**Homo sapiens DCAF15, DDB1- and CUL4-associated factor 15**

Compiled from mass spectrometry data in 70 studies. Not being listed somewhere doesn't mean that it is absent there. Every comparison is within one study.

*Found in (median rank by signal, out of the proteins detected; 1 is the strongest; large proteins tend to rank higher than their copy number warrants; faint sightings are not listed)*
- hESC-derived organoids [rank 3100 of 7200 (1 study)]
- lymphoma cell lines [rank 3700 of 9100 (1 study)]
- Jurkat cells [rank 3600 of 7600 (2 studies, 2700 to 4600)]
- iPSC-derived dopaminergic neurons [rank 4000 of 8800 (1 study)]
- KM12C cells [rank 4000 of 6800 (1 study)]
- SW620 cells [rank 4200 of 6800 (1 study)]
- HaCaT cells [rank 4200 of 6600 (1 study)]
- K562 cells [rank 4300 of 7200 (2 studies, 3900 to 4800)]
- RKO cells [rank 4300 of 7000 (1 study)]
- HaCaT cells (Homo sapiens with Human alphaherpesvirus 1) [rank 4400 of 6600 (1 study)]
- KM12SM cells [rank 4400 of 6700 (1 study)]
- PANC-1 cells [rank 5000 of 8600 (1 study)]
- HT-29 cells [rank 4500 of 6800 (1 study)]
- HCT116 cells [rank 4900 of 7800 (3 studies, 1700 to 6200)]
- HEK293T cells [rank 5300 of 8600 (3 studies, 4600 to 6500)]
- KBM-7 cells [rank 4900 of 7500 (1 study)]
- induced pluripotent stem cells [rank 5100 of 7900 (4 studies, 2800 to 5700)]
- HEK293 cells [rank 5500 of 9100 (4 studies, 4500 to 6900)]
- JJN-3 cells [rank 5300 of 8400 (1 study)]
- Huh7 cells [rank 5900 of 10000 (2 studies, 5000 to 6900)]
- HAP1 cells [rank 5000 of 7300 (4 studies, 4400 to 5900)]
- SK-MEL-147 cells [rank 5300 of 8000 (1 study)]
- MD55A3 cells [rank 5200 of 7700 (1 study)]
- SH-SY5Y cells [rank 5700 of 9400 (1 study)]
- 293T cells [rank 5200 of 7600 (1 study)]
- 293T cells (Homo sapiens with Severe acute respiratory syndrome coronavirus 2) [rank 5200 of 7600 (1 study)]
- embryoid bodies [rank 6000 of 9500 (1 study)]
- A431 cells [rank 5500 of 7900 (1 study)]
- Flp-In T-REx 293 cells [rank 5600 of 8300 (1 study)]
- LPS141 cells [rank 5600 of 8200 (1 study)]
- 1321N1 cells [rank 6500 of 11000 (1 study)]
- MIA PaCa-2 cells [rank 5800 of 8600 (1 study)]
- NCI-H929 cells [rank 5800 of 8500 (1 study)]
- PC-3 cells [rank 6100 of 9000 (1 study)]
- NCI-H660 cells [rank 6400 of 9500 (1 study)]
- T-REx-293 cells [rank 6200 of 8900 (1 study)]
- iPSC-derived cardiomyocytes [rank 7300 of 11000 (1 study)]

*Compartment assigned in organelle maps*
- nucleosol [HCC827 cells, MCF7 cells, NCI-H322 cells]
- nucleus [NCI-H1568 cells, NCI-H1975 cells, NCI-H2009 cells]

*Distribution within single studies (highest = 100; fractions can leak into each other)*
- MCF7 cells 100, CAL-51 cells 95, SUM149PT cells 83, HCC38 cells 72, down to HCC1419 cells 50
- induced pluripotent stem cells 100, RKO cells 48, HT-29 cells 43

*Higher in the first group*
- EBV infection (2 days) vs uninfected [primary B cells isolated from human peripheral blood and cultured]: 1.6× (n=3)
- COX6B1 knockout vs wild type [human HEK293 cells]: 1.6× (n=3)
- MLN4924 (2 µM, 6 h) vs DMSO [human HEK293T cells]: 3× (n=3)
- MLN4924 (2 µM, 24 h) vs DMSO [human HEK293T cells]: 5.5× (n=3)
- MG132 vs DMSO in complete medium [human HEK293T cells]: 3× (n=4)
- MLN4924 vs DMSO in complete medium [human HEK293T cells]: 6.1× (n=4)
- MG132 vs DMSO in cysteine-free medium [human HEK293T cells]: 2× (n=4)
- MLN4924 vs DMSO in cysteine-free medium [human HEK293T cells]: 3.5× (n=4)
- vaccinia virus infection (18 h) vs mock [human HFFF-TERT fibroblasts, cell-surface glycoprotein enrichment]: 1.7× (n=2)
- 8 uM Bortezomib (4 h) vs untreated, proliferative cells [human IMR90 lung fibroblasts]: 1.9× (n=4)
- 8 uM Bortezomib (4 h) vs untreated, senescent cells [human IMR90 lung fibroblasts]: 1.6× (n=4)
- iPSC 201B7 vs parental dermal fibroblasts [human induced pluripotent stem cells 201B7 vs human dermal fibroblasts HDF1388 in culture]: quantified only in iPSC (n=3)
- 5 uM brequinar (24 h) vs DMSO [human PaTu-8902 pancreatic cancer cells]: 1.5× (n=3)
- 5 uM brequinar (24 h) vs DMSO [human PaTu-8988T pancreatic cancer cells]: 1.5× (n=3)

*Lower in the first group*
- gefitinib (48 h) vs untreated, both with control siRNA [human A431 epidermoid carcinoma cells]: 1.7× (n=3)
- gefitinib (48 h) vs untreated, both with BCL6 siRNA [human A431 epidermoid carcinoma cells]: 1.4× (n=3)
- Torin vs DMSO [cultured human cells (FamC set)]: 1.4× (n=4)
- doxycycline-induced SPG7 E409Q vs uninduced (DMSO) [human HEK cells with inducible His-tagged SPG7]: 1.8× (n=5)
- PHD2 and GSTP1 double knockout vs control [human HT29 colorectal cancer cells]: 2.3× (n=3)
- 10 mM FAC vs untreated [human Huh7 hepatoma cells]: 1.5× (n=4)
- 10 mM FAC with copper vs untreated [human Huh7 hepatoma cells]: 1.5× (n=4)
- serum starvation (0.01% FBS, 1 day) vs complete medium [proliferative early-passage human IMR90 lung fibroblasts]: 1.6× (n=3)
- hydrogen peroxide (2 h, lysed 24 h later) vs untreated [proliferative early-passage human IMR90 lung fibroblasts]: 1.5× (n=3)
- replicative senescence vs proliferative, both treated with 8 uM Bortezomib for 4 h [human IMR90 lung fibroblasts]: 1.6× (n=4)
- Ngn2-induced neurons (18 days) vs hiPSCs [human hiPSC-derived Ngn2-induced neurons vs human hiPSCs]: 4.2× (n=2)
- day 4 vs day 0 of neuronal differentiation [H9 human embryonic stem cells differentiating into induced neurons by NGN2 induction]: 1.9× (n=2)
- day 6 vs day 0 of neuronal differentiation [H9 human embryonic stem cells differentiating into induced neurons by NGN2 induction]: 1.5× (n=2)
- day 12 vs day 0 of neuronal differentiation [H9 human embryonic stem cells differentiating into induced neurons by NGN2 induction]: 1.4× (n=2)
- day 7 of neuronal induction vs undifferentiated iPSCs [human iPSC-derived cells carrying doxycycline-inducible NGN2, cultured feeder-free]: 1.9× (n=3)
- day 14 of neuronal induction vs undifferentiated iPSCs [human iPSC-derived cells carrying doxycycline-inducible NGN2, cultured feeder-free]: 1.6× (n=3)
- day 17 of differentiation vs day 0 [human induced pluripotent stem cells differentiated into keratinocytes in culture]: quantified only in Day 0 (n=5)
- day 7 of neuronal differentiation vs undifferentiated iPSCs [human KOLF2.1J iPSCs differentiated into neurons in culture]: 2.3× (n=5)
- day 10 of neuronal differentiation vs undifferentiated iPSCs [human KOLF2.1J iPSCs differentiated into neurons in culture]: 2.5× (n=5)
- day 14 of neuronal differentiation vs undifferentiated iPSCs [human KOLF2.1J iPSCs differentiated into neurons in culture]: 3.1× (n=5)
- day 21 of neuronal differentiation vs undifferentiated iPSCs [human KOLF2.1J iPSCs differentiated into neurons in culture]: 5× (n=5)
- day 28 of neuronal differentiation vs undifferentiated iPSCs [human KOLF2.1J iPSCs differentiated into neurons in culture]: 4.1× (n=5)
- day 11 of differentiation vs day 0 iPSCs [human Ff-I01 iPSCs differentiated into hepatocyte-like cells in 2D culture]: 1.6× (n=3)
- day 13 of differentiation vs day 0 iPSCs [human Ff-I01 iPSCs differentiated into hepatocyte-like cells in 2D culture]: 2× (n=3)
- day 17 of differentiation vs day 0 iPSCs [human Ff-I01 iPSCs differentiated into hepatocyte-like cells in 2D culture]: 3× (n=2)
- pitavastatin (24 h) vs DMSO, in LacZ-expressing cells [chronically BRAF-inhibitor adapted human K029A melanoma cells]: 1.4× (n=3)
- tamoxifen-resistant (TAMR) vs parental, both serum-starved and unstimulated [human MCF7 breast cancer cells]: 1.6× (n=3)
- tamoxifen-resistant (TAMR) cells with 4-hydroxytamoxifen vs parental cells in normal medium [human MCF7 breast cancer cells]: 1.7× (n=3)
- palbociclib (24 h) vs DMSO [human MM.1S multiple myeloma cells]: 1.7× (n=2)
- YKL-06-102 (24 h) vs DMSO [human MM.1S multiple myeloma cells]: 1.6× (n=2)
- E14 (1 µM, 18 h) vs DMSO [human MM.1S multiple myeloma cells]: 2.4× (n=4)
- IFN-γ (48 h) vs no IFN-γ, both with PTP4A1 siRNA [human NCI-H1944 lung adenocarcinoma cells]: 1.4× (n=3)
- compound T (48 h) vs DMSO [human NCI-H660 cells]: 2.5× (n=3)
- vvDD-IL2 vaccinia virus infection vs mock [human PANC-1 pancreatic carcinoma cells]: 1.8× (n=4)
- RMC-7977 (168 h) vs DMSO [human PANC-1 pancreatic cancer cells]: 2.4× (n=3)
- differentiation for 10 days vs undifferentiated, wild type [human SH-SY5Y neuroblastoma cells]: 3.6× (n=3)
- CDS2 knockout vs control sgRNA [human SK-MEL-2 melanoma cells]: 1.5× (n=4)
- SW620 vs SW480 cells [human SW620 colorectal adenocarcinoma cells vs human SW480 colorectal adenocarcinoma cells]: 1.5× (n=3)
- 2% DMSO vs N2B27 medium without DMSO [human naive pluripotent stem cells differentiated in 2D culture toward trophectoderm]: 1.7×
- DON vs untreated [human U937 promonocytic cells]: 1.4× (n=3)
- DON plus prostratin vs untreated [human U937 promonocytic cells]: 1.4× (n=3)

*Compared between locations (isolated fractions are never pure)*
- nucleus vs cytosol, resting cells [Homo sapiens CD4+ T cells]: 1.8× lower (n=3)
- HT-29 cells vs iPSCs [Homo sapiens]: 2.3× lower (n=3)
- nucleus vs cytosol [human neural stem cells]: 2.3× lower (n=4)
- RKO cells vs iPSCs [Homo sapiens]: 2.1× lower (n=3)

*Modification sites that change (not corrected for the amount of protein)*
- S310 phosphorylation (Q66K64): 10% serum (10 min) vs untreated [human cardiac myocytes (HCM) in culture]: 1.8× lower (n=4)
- S310 phosphorylation (Q66K64): MRTX1257 (24 h) vs DMSO [human MIA PaCa-2 pancreatic cancer cells]: 1.5× lower (n=4)
- S310 phosphorylation (Q66K64): cisplatin for 24 h vs untreated, V5-CT45 cells [human OVCAR5 ovarian cancer cells]: 2.2× lower (n=4)
- S310 phosphorylation (Q66K64): DYRK1B-SFB overexpression (doxycycline, 36 h) vs DYRK1B control line [human RPE1 epithelial cells]: 1.3× lower (n=2)
- S310 phosphorylation (Q66K64): MRTX1257 (24 h) vs DMSO [human SW837 colorectal cancer cells]: 1.3× lower (n=4)
- S359 phosphorylation (Q66K64): 10% serum (10 min) vs untreated [human BT-474 cells]: 1.8× higher (n=4)
- S359 phosphorylation (Q66K64): 10% serum (10 min) vs untreated [human DLD-1 cells]: 7.4× higher (n=4)
- S359 phosphorylation (Q66K64): 10% serum (10 min) vs untreated [human HaCaT cells]: 9.1× higher (n=4)
- S359 phosphorylation (Q66K64): 10% serum (10 min) vs untreated [human HepG2 cells]: 4.3× higher (n=4)
- S373 phosphorylation (Q66K64): 10% serum (10 min) vs untreated [human HaCaT cells]: 61× lower (n=4)
- S50 phosphorylation (Q66K64): cisplatin for 24 h vs untreated, V5 control cells [human OVCAR5 ovarian cancer cells]: quantified only in V5 untreated (n=4)
- S50 phosphorylation (Q66K64): cisplatin for 24 h vs untreated, V5-CT45 cells [human OVCAR5 ovarian cancer cells]: quantified only in CT45 untreated (n=4)